**Homo sapiens ABTB3 (Ankyrin repeat- and BTB/POZ domain-containing protein 3)**

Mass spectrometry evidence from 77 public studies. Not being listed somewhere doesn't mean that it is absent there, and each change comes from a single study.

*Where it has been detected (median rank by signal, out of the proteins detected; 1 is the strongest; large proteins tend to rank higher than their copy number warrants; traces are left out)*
adrenal gland [#1500 of 6900 (2 studies, 1000 to 2100)]
A549 cells (Homo sapiens with Simian adenovirus Y25 with Severe acute respiratory syndrome coronavirus 2) [#1800 of 6400 (1 study)]
A549-ACE2 cells (Homo sapiens with Severe acute respiratory syndrome coronavirus 2) [#2400 of 6300 (1 study)]
cortical organoids [#2100 of 4800 (1 study)]
A549-ACE2 cells [#2500 of 6300 (1 study)]
cerebellum [#2000 of 3700 (1 study)]
A-498 cells [#2900 of 7400 (1 study)]
COR-L24 cells [#3100 of 8500 (1 study)]
A549 cells (Homo sapiens with Influenza A virus) [#3300 of 8600 (3 studies, 3100 to 4900)]
platelets [#2100 of 3500 (3 studies, 700 to 2500)]
A549 cells [#3100 of 7300 (13 studies, middle half 2400 to 3800)]
HCCLM3 cells [#2900 of 5800 (1 study)]
prefrontal cortex [#3500 of 8500 (1 study)]
A549-hACE2 cells (Homo sapiens with Severe acute respiratory syndrome coronavirus 2) [#3100 of 6700 (1 study)]
kidney tubular epithelial cells [#3700 of 9200 (1 study)]
A549-hACE2 cells [#3200 of 6700 (1 study)]
KCNR cells [#3700 of 8700 (1 study)]
skin tumor [#3400 of 6500 (1 study)]
DKFZ-BT40 cells [#3300 of 5600 (1 study)]
iPSC-derived astrocytes (Homo sapiens with JC polyomavirus) [#3900 of 7600 (1 study)]
A549 cells (Homo sapiens with Influenza B virus) [#3300 of 5300 (1 study)]
DKFZ-BT66 cells [#3500 of 5700 (1 study)]
medulloblastoma [#4100 of 7700 (2 studies, 2900 to 5400)]
KM12C cells [#3900 of 6800 (1 study)]
esophagus [#3700 of 6000 (1 study)]
Jurkat cells [#4200 of 7500 (3 studies, 3600 to 5100)]
NB1 cells [#4500 of 8300 (2 studies, 3100 to 5800)]
organotypic epidermis [#4000 of 6700 (1 study)]
A549 cells (Homo sapiens with Human adenovirus C serotype 5) [#3700 of 5600 (1 study)]
HT-1080 cells [#4900 of 8200 (1 study)]
articular chondrocytes [#4600 of 7200 (1 study)]
KM12SM cells [#4400 of 6700 (1 study)]
HEK293 cells [#5100 of 8700 (3 studies, 4400 to 7500)]
brain [#4300 of 6300 (1 study)]
Merkel cell carcinoma xenograft tumor (Homo sapiens with Mus musculus) [#5700 of 11000 (1 study)]
CD4+ T cells [#4900 of 7700 (2 studies, 4500 to 5300)]
renal proximal tubular epithelial cells [#4800 of 7500 (1 study)]
Flp-In T-REx 293 cells [#5100 of 8300 (1 study)]
QBI-293 cells [#4700 of 7000 (1 study)]
head and neck squamous cell carcinoma tumor [#5500 of 9200 (1 study)]
skin organoid epidermis [#4800 of 7100 (1 study)]
renal proximal tubular epithelial cells (Homo sapiens with BK polyomavirus) [#5000 of 7500 (1 study)]
NCI-H660 cells [#5700 of 9500 (1 study)]
Huh7 cells [#6200 of 11000 (1 study)]
medulloblastoma tumor [#5400 of 8300 (1 study)]
Mast97 cells [#5600 of 8700 (1 study)]
HepG2 cells [#5600 of 8300 (2 studies, 5500 to 5700)]
TT cells [#5600 of 8100 (1 study)]
iPSC-derived dopaminergic neurons [#6000 of 8800 (1 study)]

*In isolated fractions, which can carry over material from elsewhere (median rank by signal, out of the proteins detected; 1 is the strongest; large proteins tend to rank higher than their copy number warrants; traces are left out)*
LAPC-4 cells, extracellular vesicles [#820 of 5600 (1 study)]
iPSC-derived astrocytes, extracellular vesicles [#720 of 2700 (1 study)]

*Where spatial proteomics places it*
cytosol (UniProt gives membrane) [HEK293 cells]

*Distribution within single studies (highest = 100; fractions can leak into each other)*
HCC1954 cells 100, HCC1937 cells 69, LCC2 cells 64, MCF7 cells 48, down to HCC1569 cells 28
COG-LL-317 cells 100, TMD5 cells 55, Kasumi-10 cells 54, Kasumi-9 cells 53, down to MN-60 cells 8
COR-L24 cells 100, TT cells 19

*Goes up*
human A549 lung adenocarcinoma cells; dexamethasone (1 µM, 48 h) vs untreated: 1.7-fold (n=4)
human neural stem cells differentiated in culture for 14 days vs human neural stem cells in culture; 14 days of differentiation (PBS) vs undifferentiated: 1.8-fold (n=3)
embryoid bodies differentiated from human H9 embryonic stem cells vs human H9 embryonic stem cells; embryoid body differentiation vs undifferentiated stem cells: 1.6-fold (n=3)
human HCCLM3 hepatocellular carcinoma cells; TGFB1 (10 ng/mL, 48 h) vs untreated: 1.8-fold (n=3)
human hiPSC-derived Ngn2-induced neurons vs human hiPSCs; Ngn2-induced neurons (18 days) vs hiPSCs: 10-fold (n=2)
human iPSC-derived cells carrying doxycycline-inducible NGN2, cultured feeder-free; day 7 of neuronal induction vs undifferentiated iPSCs: 3.2-fold (n=3)
human iPSC-derived cells carrying doxycycline-inducible NGN2, cultured feeder-free; day 14 of neuronal induction vs undifferentiated iPSCs: 2.2-fold (n=3)
human KOLF2.1J iPSCs differentiated into neurons in culture; day 14 of neuronal differentiation vs undifferentiated iPSCs: 1.8-fold (n=5)
early-stage non-small cell lung cancer tumours; squamous cell carcinoma vs adenocarcinoma: 2.1-fold (n=32)
human NB1 neuroblastoma cells; ALKAL2 with lorlatinib vs ALKAL2 alone, 24 h: 1.3-fold (n=2)
human induced pluripotent stem cell-derived retinal pigment epithelium monolayers; 48 h after enzymatic dissociation vs undissociated monolayer: 1.3-fold (n=3)
laser-microdissected grey matter of temporal cortex from human post-mortem brain; semantic dementia vs non-demented controls: 1.5-fold (n=22)

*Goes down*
adrenal gland tissue from children; adrenocortical tumour vs normal adrenal tissue: 4.4-fold (n=32)
human HCC827 lung adenocarcinoma cells; gefitinib-resistant HCC827/GR vs parental HCC827: 1.7-fold (n=3)
small extracellular vesicles from the supernatant of human iPSC-derived astrocytes; TNFα and IL-1β stimulation (14 days) vs unstimulated: 4.8-fold (n=5)
human UM-Chor1 chordoma cells expressing Cas9; TBXT-inhibiting DARPin D4 vs control DARPin E3_5, both with non-targeting sgRNA: 3.2-fold (n=3)

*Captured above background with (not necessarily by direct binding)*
anti-His pull-downs from human A549 lung carcinoma cells transfected with GFP-His-tagged constructs; NCAP-GFP-His pull-down vs GFP-His alone, both untreated: 14-fold (n=3)

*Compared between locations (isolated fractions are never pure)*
extracellular vesicles from conditioned medium of human Jurkat cells; 30,000 g pellet vs 10,000 g pellet: 2.2-fold higher (n=3)
extracellular vesicles from conditioned medium of human Jurkat cells; 100,000 g pellet vs 10,000 g pellet: 5.2-fold higher (n=3)

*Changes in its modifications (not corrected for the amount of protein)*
S65 phosphorylation (A6QL63): human OVCAR5 ovarian cancer cells; cisplatin for 24 h vs untreated, V5-CT45 cells: quantified only in CT45 cisplatin 24h (n=4)